## Homo sapiens B2RCP7 – cDNA, FLJ96197, highly similar to Homo sapiens connective tissue growth factor (CTGF), mRNA

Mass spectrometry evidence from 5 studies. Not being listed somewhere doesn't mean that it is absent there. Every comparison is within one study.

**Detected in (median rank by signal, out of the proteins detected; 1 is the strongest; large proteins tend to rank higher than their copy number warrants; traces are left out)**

coronary artery smooth muscle cells — rank 1200 of 3600 (2 studies, 990 to 1500)
gingival fibroblasts (Homo sapiens with Human alphaherpesvirus 1) — rank 1800 of 5200 (1 study)

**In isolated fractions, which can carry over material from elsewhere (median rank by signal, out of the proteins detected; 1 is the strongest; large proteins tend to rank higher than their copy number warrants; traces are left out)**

Man-13 embryonic stem cells, culture medium — rank 390 of 2300 (1 study)
RPE-1 cells, cell-derived extracellular matrix — rank 290 of 1200 (1 study)